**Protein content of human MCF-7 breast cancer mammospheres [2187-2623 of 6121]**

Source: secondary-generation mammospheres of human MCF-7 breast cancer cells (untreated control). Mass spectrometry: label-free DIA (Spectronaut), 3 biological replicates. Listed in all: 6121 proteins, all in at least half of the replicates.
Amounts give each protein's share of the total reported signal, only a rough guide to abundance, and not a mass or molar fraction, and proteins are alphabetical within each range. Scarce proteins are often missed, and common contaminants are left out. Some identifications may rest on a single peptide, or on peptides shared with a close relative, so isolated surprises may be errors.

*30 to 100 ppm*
* ABCB8 – Mitochondrial potassium channel ATP-binding subunit
* ACKR3 – Atypical chemokine receptor 3
* ADAM15 – Disintegrin and metalloproteinase domain-containing protein 15
* AGO2 – Protein argonaute-2
* AGPAT3 – 1-acyl-sn-glycerol-3-phosphate acyltransferase gamma
* AGTRAP – Type-1 angiotensin II receptor-associated protein
* AKAP8 – A-kinase anchor protein 8
* AKAP8L – A-kinase anchor protein 8-like
* ALAS1 – 5-aminolevulinate synthase, non-specific, mitochondrial
* ALCAM – CD166 antigen
* ALG6 – Dolichyl pyrophosphate Man9GlcNAc2 alpha-1,3-glucosyltransferase
* AMFR – E3 ubiquitin-protein ligase AMFR
* ANKEF1 – Ankyrin repeat and EF-hand domain-containing protein 1
* ANKRD17 – Ankyrin repeat domain-containing protein 17
* ANLN – Anillin
* ANO10 – Anoctamin-10
* ANO8 – Anoctamin-8
* APH1A – Gamma-secretase subunit APH-1A
* APOOL – MICOS complex subunit MIC27
* APPL2 – DCC-interacting protein 13-beta
* ARFGAP3 – ADP-ribosylation factor GTPase-activating protein 3
* ARHGAP18 – Rho GTPase-activating protein 18
* ARID2 – AT-rich interactive domain-containing protein 2
* ARL8A – ADP-ribosylation factor-like protein 8A
* ARVCF – Splicing regulator ARVCF
* ASPH – Aspartyl/asparaginyl beta-hydroxylase
* ATG12 – Ubiquitin-like protein ATG12
* ATXN2 – Ataxin-2
* B3GAT3 – Galactosylgalactosylxylosylprotein 3-beta-glucuronosyltransferase 3
* B4GALT1 – Beta-1,4-galactosyltransferase 1
* BABAM2 – BRISC and BRCA1-A complex member 2
* BCKDHB – 2-oxoisovalerate dehydrogenase subunit beta, mitochondrial
* BCL7A – B-cell CLL/lymphoma 7 protein family member A
* BMS1 – Ribosome biogenesis protein BMS1 homolog
* BORCS5 – BLOC-1-related complex subunit 5
* BORCS8 – BLOC-1-related complex subunit 8
* BRD3 – Bromodomain-containing protein 3
* BRD4 – Bromodomain-containing protein 4
* BYSL – Bystin
* C19orf25 – UPF0449 protein C19orf25
* C2orf49 – Ashwin
* C2orf76 – UPF0538 protein C2orf76
* C5orf22 – UPF0489 protein C5orf22
* C6orf47 – Uncharacterized protein C6orf47
* CARM1 – Histone-arginine methyltransferase CARM1
* CBX8 – Chromobox protein homolog 8
* CCAR1 – Cell division cycle and apoptosis regulator protein 1
* CCDC25 – Coiled-coil domain-containing protein 25
* CCDC86 – Coiled-coil domain-containing protein 86
* CCND3 – G1/S-specific cyclin-D3
* CDV3 – Protein CDV3 homolog
* CEBPE – CCAAT/enhancer-binding protein epsilon
* CEBPZ – CCAAT/enhancer-binding protein zeta
* CENPB – Major centromere autoantigen B
* CETN2 – Centrin-2
* CFAP36 – Cilia- and flagella-associated protein 36
* CGREF1 – Cell growth regulator with EF hand domain protein 1
* CHCHD3 – MICOS complex subunit MIC19
* CHCHD4 – Mitochondrial intermembrane space import and assembly protein 40
* CHML – Rab proteins geranylgeranyltransferase component A 2
* CIAO2B – Cytosolic iron-sulfur assembly component 2B
* CIP2A – Protein CIP2A
* CLCN7 – H(+)/Cl(-) exchange transporter 7
* CLDN4 – Claudin-4
* CLN8 – Protein CLN8
* CMPK1 – UMP-CMP kinase
* CNOT11 – CCR4-NOT transcription complex subunit 11
* CNOT7 – CCR4-NOT transcription complex subunit 7
* CNPY4 – Protein canopy homolog 4
* COA6 – Cytochrome c oxidase assembly factor 6 homolog
* COG8 – Conserved oligomeric Golgi complex subunit 8
* COIL – Coilin
* COLGALT1 – Procollagen galactosyltransferase 1
* COMTD1 – Catechol O-methyltransferase domain-containing protein 1
* COPRS – Coordinator of PRMT5 and differentiation stimulator
* COPS9 – COP9 signalosome complex subunit 9
* COX16 – Cytochrome c oxidase assembly protein COX16 homolog, mitochondrial
* COX20 – Cytochrome c oxidase assembly protein COX20, mitochondrial
* COX7C – Cytochrome c oxidase subunit 7C, mitochondrial
* CROT – Peroxisomal carnitine O-octanoyltransferase
* CTSH – Pro-cathepsin H
* CTU2 – Cytoplasmic tRNA 2-thiolation protein 2
* CUX1 – Homeobox protein cut-like 1
* CWC15 – Spliceosome-associated protein CWC15 homolog
* DCAF1 – DDB1- and CUL4-associated factor 1
* DCAF11 – DDB1- and CUL4-associated factor 11
* DCAF5 – DDB1- and CUL4-associated factor 5
* DCTN1 – Dynactin subunit 1
* DEGS2 – Sphingolipid delta(4)-desaturase/C4-monooxygenase DES2
* DENND2D – DENN domain-containing protein 2D
* DFFA – DNA fragmentation factor subunit alpha
* DHX36 – ATP-dependent DNA/RNA helicase DHX36
* DHX37 – Probable ATP-dependent RNA helicase DHX37
* DNAJB2 – DnaJ homolog subfamily B member 2
* DNAJC11 – DnaJ homolog subfamily C member 11
* DPF2 – Zinc finger protein ubi-d4
* DPH6 – Diphthine--ammonia ligase
* DPY19L1 – Probable C-mannosyltransferase DPY19L1
* DTWD2 – tRNA-uridine aminocarboxypropyltransferase 2
* DTX3L – E3 ubiquitin-protein ligase DTX3L
* DUT – Deoxyuridine 5'-triphosphate nucleotidohydrolase
* DYNLT1 – Dynein light chain Tctex-type 1
* EEF1E1 – Eukaryotic translation elongation factor 1 epsilon-1
* EIF2B3 – Translation initiation factor eIF2B subunit gamma
* EIF4A2 – Eukaryotic initiation factor 4A-II
* EIF4G3 – Eukaryotic translation initiation factor 4 gamma 3
* EIF6 – Eukaryotic translation initiation factor 6
* ENAH – Protein enabled homolog
* EP400 – E1A-binding protein p400
* EPHB4 – Ephrin type-B receptor 4
* EPS8 – Epidermal growth factor receptor kinase substrate 8
* ERLIN1 – Erlin-1
* ESR1 – Estrogen receptor
* EXOC6 – Exocyst complex component 6
* EXOSC3 – Exosome complex component RRP40
* F8A1 – 40-kDa huntingtin-associated protein
* FAAH – Fatty-acid amide hydrolase 1
* FAF1 – FAS-associated factor 1
* FAM120B – Constitutive coactivator of peroxisome proliferator-activated receptor gamma
* FAM20B – Glycosaminoglycan xylosylkinase
* FARP1 – FERM, ARHGEF and pleckstrin domain-containing protein 1
* FKBP9 – Peptidyl-prolyl cis-trans isomerase FKBP9
* FMC1 – Protein FMC1 homolog
* FUBP1 – Far upstream element-binding protein 1
* GABPA – GA-binding protein alpha chain
* GALNT12 – Polypeptide N-acetylgalactosaminyltransferase 12
* GALNT2 – Polypeptide N-acetylgalactosaminyltransferase 2
* GAMT – Guanidinoacetate N-methyltransferase
* GATAD2A – Transcriptional repressor p66-alpha
* GATAD2B – Transcriptional repressor p66-beta
* GFRA1 – GDNF family receptor alpha-1
* GINS3 – DNA replication complex GINS protein PSF3
* GLS – Glutaminase kidney isoform, mitochondrial
* GLT8D1 – Glycosyltransferase 8 domain-containing protein 1
* GNA11 – Guanine nucleotide-binding protein subunit alpha-11
* GNAQ – Guanine nucleotide-binding protein G(q) subunit alpha
* GNPTG – N-acetylglucosamine-1-phosphotransferase subunit gamma
* GON7 – EKC/KEOPS complex subunit GON7
* GPAA1 – GPI-anchor transamidase component GPAA1
* GPN1 – GPN-loop GTPase 1
* GPRC5C – G-protein coupled receptor family C group 5 member C
* GSTK1 – Glutathione S-transferase kappa 1
* GTF2A1 – Transcription initiation factor IIA subunit 1
* GYS1 – Glycogen [starch] synthase, muscle
* HDHD3 – Haloacid dehalogenase-like hydrolase domain-containing protein 3
* HECTD3 – E3 ubiquitin-protein ligase HECTD3
* HMGCR – 3-hydroxy-3-methylglutaryl-coenzyme A reductase
* HNRNPL – Heterogeneous nuclear ribonucleoprotein L
* HPF1 – Histone PARylation factor 1
* HSF1 – Heat shock factor protein 1
* HSPB6 – Heat shock protein beta-6
* IBA57 – Iron-sulfur cluster assembly factor IBA57, mitochondrial
* IFT140 – Intraflagellar transport protein 140 homolog
* IFT22 – Intraflagellar transport protein 22 homolog
* IFT25 – Intraflagellar transport protein 25 homolog
* IGF1R – Insulin-like growth factor 1 receptor
* INPP4B – Inositol polyphosphate 4-phosphatase type II
* INTS1 – Integrator complex subunit 1
* ITFG1 – T-cell immunomodulatory protein
* ITGB5 – Integrin beta-5
* JMJD6 – Bifunctional arginine demethylase and lysyl-hydroxylase JMJD6
* KBTBD2 – Kelch repeat and BTB domain-containing protein 2
* KDM2A – Lysine-specific demethylase 2A
* KDM3B – Lysine-specific demethylase 3B
* KIF1C – Kinesin-like protein KIF1C
* KPNA3 – Importin subunit alpha-4
* KRI1 – Protein KRI1 homolog
* KYAT3 – Kynurenine--oxoglutarate transaminase 3
* LACTB – Serine beta-lactamase-like protein LACTB, mitochondrial
* LAMTOR1 – Ragulator complex protein LAMTOR1
* LAMTOR5 – Ragulator complex protein LAMTOR5
* LDAF1 – Lipid droplet assembly factor 1
* LEPROTL1 – Leptin receptor overlapping transcript-like 1
* LIG3 – DNA ligase 3
* LRRC40 – Leucine-rich repeat-containing protein 40
* LRRC57 – Leucine-rich repeat-containing protein 57
* LRRC58 – Leucine-rich repeat-containing protein 58
* LSM1 – U6 snRNA-associated Sm-like protein LSm1
* LZIC – Protein LZIC
* MAD1L1 – Mitotic spindle assembly checkpoint protein MAD1
* MAN2A1 – Alpha-mannosidase 2
* MAP1S – Microtubule-associated protein 1S
* MAP2K2 – Dual specificity mitogen-activated protein kinase kinase 2
* MAP2K7 – Dual specificity mitogen-activated protein kinase kinase 7
* MAPK9 – Mitogen-activated protein kinase 9
* MAPKAPK2 – MAP kinase-activated protein kinase 2
* MARS2 – Methionine--tRNA ligase, mitochondrial
* MCAT – Malonyl-CoA-acyl carrier protein transacylase, mitochondrial
* MCM2 – DNA replication licensing factor MCM2
* MEAF6 – Chromatin modification-related protein MEAF6
* MECR – Enoyl-[acyl-carrier-protein] reductase, mitochondrial
* MED19 – Mediator of RNA polymerase II transcription subunit 19
* MED23 – Mediator of RNA polymerase II transcription subunit 23
* METTL26 – Methyltransferase-like 26
* METTL3 – N(6)-adenosine-methyltransferase catalytic subunit METTL3
* MFAP1 – Microfibrillar-associated protein 1
* MINDY1 – Ubiquitin carboxyl-terminal hydrolase MINDY-1
* MLF2 – Myeloid leukemia factor 2
* MLPH – Melanophilin
* MORC2 – ATPase MORC2
* MPC1 – Mitochondrial pyruvate carrier 1
* MPG – DNA-3-methyladenine glycosylase
* MRPL12 – Large ribosomal subunit protein bL12m
* MRPL16 – Large ribosomal subunit protein uL16m
* MRPL30 – Large ribosomal subunit protein uL30m
* MRPL32 – Large ribosomal subunit protein bL32m
* MRPL33 – Large ribosomal subunit protein bL33m
* MRPL35 – Large ribosomal subunit protein bL35m
* MRPS14 – Small ribosomal subunit protein uS14m
* MRTFB – Myocardin-related transcription factor B
* MSRB2 – Methionine-R-sulfoxide reductase B2, mitochondrial
* MT-ND1 – NADH-ubiquinone oxidoreductase chain 1
* MTIF2 – Translation initiation factor IF-2, mitochondrial
* MTIF3 – Translation initiation factor IF-3, mitochondrial
* MTOR – Serine/threonine-protein kinase mTOR
* MTPAP – Poly(A) RNA polymerase, mitochondrial
* NAA16 – N-alpha-acetyltransferase 16, NatA auxiliary subunit
* NASP – Nuclear autoantigenic sperm protein
* NCBP3 – Nuclear cap-binding protein subunit 3
* NCDN – Neurochondrin
* NDC1 – Nucleoporin NDC1
* NDUFA11 – NADH dehydrogenase [ubiquinone] 1 alpha subcomplex subunit 11
* NDUFB6 – NADH dehydrogenase [ubiquinone] 1 beta subcomplex subunit 6
* NDUFB8 – NADH dehydrogenase [ubiquinone] 1 beta subcomplex subunit 8, mitochondrial
* NDUFS6 – NADH dehydrogenase [ubiquinone] iron-sulfur protein 6, mitochondrial
* NEK7 – Serine/threonine-protein kinase Nek7
* NKIRAS2 – NF-kappa-B inhibitor-interacting Ras-like protein 2
* NOC3L – Nucleolar complex protein 3 homolog
* NOL9 – Polynucleotide 5'-hydroxyl-kinase NOL9
* NOP10 – H/ACA ribonucleoprotein complex subunit 3
* NPDC1 – Neural proliferation differentiation and control protein 1
* NRDC – Nardilysin
* NT5C3A – Cytosolic 5'-nucleotidase 3A
* NTPCR – Cancer-related nucleoside-triphosphatase
* NUP160 – Nuclear pore complex protein Nup160
* NUP188 – Nucleoporin NUP188
* NVL – Nuclear valosin-containing protein-like
* OCLN – Occludin
* ORC3 – Origin recognition complex subunit 3
* ORC5 – Origin recognition complex subunit 5
* OSBPL8 – Oxysterol-binding protein-related protein 8
* PAAF1 – Proteasomal ATPase-associated factor 1
* PACS1 – Phosphofurin acidic cluster sorting protein 1
* PAF1 – RNA polymerase II-associated factor 1 homolog
* PALM – Paralemmin-1
* PAPSS2 – Bifunctional 3'-phosphoadenosine 5'-phosphosulfate synthase 2
* PARP4 – Protein mono-ADP-ribosyltransferase PARP4
* PBDC1 – Protein PBDC1
* PBK – Lymphokine-activated killer T-cell-originated protein kinase
* PCBD2 – Pterin-4-alpha-carbinolamine dehydratase 2
* PCGF3 – Polycomb group RING finger protein 3
* PDZK1 – Na(+)/H(+) exchange regulatory cofactor NHE-RF3
* PECR – Peroxisomal trans-2-enoyl-CoA reductase
* PGPEP1 – Pyroglutamyl-peptidase 1
* PHKG2 – Phosphorylase b kinase gamma catalytic chain, liver/testis isoform
* PIEZO1 – Piezo-type mechanosensitive ion channel component 1
* PIP4K2C – Phosphatidylinositol 5-phosphate 4-kinase type-2 gamma
* PKN1 – Serine/threonine-protein kinase N1
* PLEKHA7 – Pleckstrin homology domain-containing family A member 7
* PLXNA3 – Plexin-A3
* POLE4 – DNA polymerase epsilon subunit 4
* POLR1A – DNA-directed RNA polymerase I subunit RPA1
* POLR2L – DNA-directed RNA polymerases I, II, and III subunit RPABC5
* POLR3C – DNA-directed RNA polymerase III subunit RPC3
* POMP – Proteasome maturation protein
* PPFIBP1 – Liprin-beta-1
* PPIL4 – Peptidyl-prolyl cis-trans isomerase-like 4
* PPM1B – Protein phosphatase 1B
* PPM1H – Protein phosphatase 1H
* PPP1R21 – Protein phosphatase 1 regulatory subunit 21
* PPP2R5A – Serine/threonine-protein phosphatase 2A 56 kDa regulatory subunit alpha isoform
* PPP2R5C – Serine/threonine-protein phosphatase 2A 56 kDa regulatory subunit gamma isoform
* PRADC1 – Protease-associated domain-containing protein 1
* PRC1 – Protein regulator of cytokinesis 1
* PRIM2 – DNA primase large subunit
* PRKRIP1 – PRKR-interacting protein 1
* PRPF38A – Pre-mRNA-splicing factor 38A
* PRPSAP1 – Phosphoribosyl pyrophosphate synthase-associated protein 1
* PRUNE1 – Exopolyphosphatase PRUNE1
* PSTPIP2 – Proline-serine-threonine phosphatase-interacting protein 2
* PTTG1IP – Pituitary tumor-transforming gene 1 protein-interacting protein
* RAB27B – Ras-related protein Rab-27B
* RAB33B – Ras-related protein Rab-33B
* RAB43 – Ras-related protein Rab-43
* RAD1 – Cell cycle checkpoint protein RAD1
* RAI14 – Ankycorbin
* RALGAPA1 – Ral GTPase-activating protein subunit alpha-1
* RALGAPB – Ral GTPase-activating protein subunit beta
* RAP2B – Ras-related protein Rap-2b
* RASA1 – Ras GTPase-activating protein 1
* RBKS – Ribokinase
* RIMOC1 – RAB7A-interacting MON1-CCZ1 complex subunit 1
* RIPK1 – Receptor-interacting serine/threonine-protein kinase 1
* RNASEH2A – Ribonuclease H2 subunit A
* RNASEL – 2-5A-dependent ribonuclease
* RNF114 – E3 ubiquitin-protein ligase RNF114
* RNF126 – E3 ubiquitin-protein ligase RNF126
* RNF20 – E3 ubiquitin-protein ligase BRE1A
* RNF40 – E3 ubiquitin-protein ligase BRE1B
* RNF7 – RING-box protein 2
* RNGTT – mRNA-capping enzyme
* RNMT – mRNA cap guanine-N(7) methyltransferase
* RPL15 – Ribosomal protein L15
* RPL22 – Large ribosomal subunit protein eL22
* RPP25 – Ribonuclease P protein subunit p25
* RPP25L – Ribonuclease P protein subunit p25-like protein
* RPS27A – Ubiquitin-ribosomal protein eS31 fusion protein
* RPUSD1 – RNA pseudouridylate synthase domain-containing protein 1
* RPUSD3 – Mitochondrial mRNA pseudouridine synthase RPUSD3
* RRAGA – Ras-related GTP-binding protein A
* RSRC2 – Arginine/serine-rich coiled-coil protein 2
* RTCA – RNA 3'-terminal phosphate cyclase
* RUFY1 – RUN and FYVE domain-containing protein 1
* SAMHD1 – Deoxynucleoside triphosphate triphosphohydrolase SAMHD1
* SCIN – Scinderin
* SCO2 – Protein SCO2 homolog, mitochondrial
* SDF2 – Stromal cell-derived factor 2
* SDHC – Succinate dehydrogenase cytochrome b560 subunit, mitochondrial
* SDSL – Serine dehydratase-like
* SEC24D – Protein transport protein Sec24D
* SEC31B – Protein transport protein Sec31B
* SERINC1 – Serine incorporator 1
* SET – Protein SET
* SETD3 – Actin-histidine N-methyltransferase
* SF1 – Splicing factor 1
* SF3A2 – Splicing factor 3A subunit 2
* SFT2D3 – Vesicle transport protein SFT2C
* SFXN2 – Sideroflexin-2
* SGPP1 – Sphingosine-1-phosphate phosphatase 1
* SHROOM2 – Protein Shroom2
* SIKE1 – Suppressor of IKBKE 1
* SIRT2 – NAD-dependent protein deacetylase sirtuin-2
* SIRT5 – NAD-dependent protein deacylase sirtuin-5, mitochondrial
* SKIC3 – Superkiller complex protein 3
* SLC12A9 – Solute carrier family 12 member 9
* SLC16A3 – Monocarboxylate transporter 4
* SLC1A4 – Neutral amino acid transporter A
* SLC33A1 – Acetyl-coenzyme A transporter 1
* SLC38A10 – Solute carrier family 38 member 10
* SLC39A1 – Zinc transporter ZIP1
* SLC39A6 – Zinc transporter ZIP6
* SLC44A2 – Choline transporter-like protein 2
* SLC5A6 – Sodium-dependent multivitamin transporter
* SLC66A3 – Solute carrier family 66 member 3
* SMAP1 – Stromal membrane-associated protein 1
* SMARCD2 – SWI/SNF-related matrix-associated actin-dependent regulator of chromatin subfamily D member 2
* SMG8 – Nonsense-mediated mRNA decay factor SMG8
* SMIM14 – Small integral membrane protein 14
* SMN1 – Survival motor neuron protein
* SNF8 – Vacuolar-sorting protein SNF8
* SNU13 – NHP2-like protein 1
* SNX8 – Sorting nexin-8
* SOD2 – Superoxide dismutase [Mn], mitochondrial
* SPAG1 – Sperm-associated antigen 1
* SPAG5 – Sperm-associated antigen 5
* SPAG7 – Sperm-associated antigen 7
* SPATA20 – Spermatogenesis-associated protein 20
* SPATS2 – Spermatogenesis-associated serine-rich protein 2
* SPDEF – SAM pointed domain-containing Ets transcription factor
* SPRYD7 – SPRY domain-containing protein 7
* SRA1 – Steroid receptor RNA activator 1
* SRRM1 – Serine/arginine repetitive matrix protein 1
* SRSF4 – Serine/arginine-rich splicing factor 4
* SSU72 – RNA polymerase II subunit A C-terminal domain phosphatase SSU72
* STAM – Signal transducing adapter molecule 1
* STAP2 – Signal-transducing adaptor protein 2
* STK24 – Serine/threonine-protein kinase 24
* STK38 – Serine/threonine-protein kinase 38
* STMN3 – Stathmin-3
* STRIP1 – Striatin-interacting protein 1
* SUPV3L1 – ATP-dependent RNA helicase SUPV3L1, mitochondrial
* SURF2 – Surfeit locus protein 2
* SYVN1 – E3 ubiquitin-protein ligase synoviolin
* TADA2B – Transcriptional adapter 2-beta
* TASP1 – Threonine aspartase 1
* TAX1BP1 – Tax1-binding protein 1
* TBC1D17 – TBC1 domain family member 17
* TBC1D9 – TBC1 domain family member 9
* TBRG4 – FAST kinase domain-containing protein 4
* TEX10 – Testis-expressed protein 10
* TFAP2C – Transcription factor AP-2 gamma
* THOC1 – THO complex subunit 1
* THOC6 – THO complex subunit 6
* TIMM23 – Mitochondrial import inner membrane translocase subunit Tim23
* TMED1 – Transmembrane emp24 domain-containing protein 1
* TMEM141 – Transmembrane protein 141
* TMEM14C – Transmembrane protein 14C
* TMEM160 – Transmembrane protein 160
* TMEM209 – Transmembrane protein 209
* TMEM214 – Transmembrane protein 214
* TMEM33 – Transmembrane protein 33
* TMEM70 – Transmembrane protein 70, mitochondrial
* TNK1 – Non-receptor tyrosine-protein kinase TNK1
* TOR1A – Torsin-1A
* TP53RK – EKC/KEOPS complex subunit TP53RK
* TPRKB – EKC/KEOPS complex subunit TPRKB
* TRAPPC13 – Trafficking protein particle complex subunit 13
* TRIM56 – E3 ubiquitin-protein ligase TRIM56
* TRIOBP – TRIO and F-actin-binding protein
* TSEN34 – tRNA-splicing endonuclease subunit Sen34
* TUBB6 – Tubulin beta-6 chain
* TXLNG – Gamma-taxilin
* TYMS – Thymidylate synthase
* UAP1 – UDP-N-acetylhexosamine pyrophosphorylase
* UBE2G2 – Ubiquitin-conjugating enzyme E2 G2
* UBE2L6 – Ubiquitin/ISG15-conjugating enzyme E2 L6
* UBR2 – E3 ubiquitin-protein ligase UBR2
* UEVLD – Ubiquitin-conjugating enzyme E2 variant 3
* UGT2B15 – UDP-glucuronosyltransferase 2B15
* UNC119B – Protein unc-119 homolog B
* UNG – Uracil-DNA glycosylase
* USF1 – Upstream stimulatory factor 1
* VAC14 – Protein VAC14 homolog
* VMA12 – Vacuolar ATPase assembly protein VMA12
* VMA21 – Vacuolar ATPase assembly integral membrane protein VMA21
* VPS37B – Vacuolar protein sorting-associated protein 37B
* VPS4A – Vacuolar protein sorting-associated protein 4A
* WASHC5 – WASH complex subunit 5
* WDR12 – Ribosome biogenesis protein WDR12
* WDR33 – pre-mRNA 3' end processing protein WDR33
* WDR48 – WD repeat-containing protein 48
* WDR55 – WD repeat-containing protein 55
* XPO4 – Exportin-4
* XYLT2 – Xylosyltransferase 2
* YAP1 – Transcriptional coactivator YAP1
* YES1 – Tyrosine-protein kinase Yes
* YY2 – Transcription factor YY2
* ZBTB7B – Zinc finger and BTB domain-containing protein 7B
* ZC3HC1 – Zinc finger C3HC-type protein 1
* ZCCHC8 – Zinc finger CCHC domain-containing protein 8
* ZFAND2B – AN1-type zinc finger protein 2B
* ZFR – Zinc finger RNA-binding protein
* ZNF217 – Zinc finger protein 217
* ZNF316 – Zinc finger protein 316
* ZNF428 – Zinc finger protein 428
* ZNF622 – Cytoplasmic 60S subunit biogenesis factor ZNF622
* ZPR1 – Zinc finger protein ZPR1